== CAALFM_C103600WA – Dolichyl-diphosphooligosaccharide--protein glycosyltransferase subunit delta, Candida albicans [Q5AHZ2] ==

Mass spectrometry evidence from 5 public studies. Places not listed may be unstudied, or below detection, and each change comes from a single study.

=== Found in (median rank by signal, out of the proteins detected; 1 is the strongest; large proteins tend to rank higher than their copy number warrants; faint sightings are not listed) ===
- cultured cells; #920 of 3600 (3 studies, 840 to 1100)
- bone marrow-derived macrophages (Mus musculus with Candida albicans); #3700 of 9300 (1 study)

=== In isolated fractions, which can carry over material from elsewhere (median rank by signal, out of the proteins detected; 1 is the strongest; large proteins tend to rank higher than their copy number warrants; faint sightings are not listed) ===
- cultured cells, mitochondria; #540 of 2000 (1 study)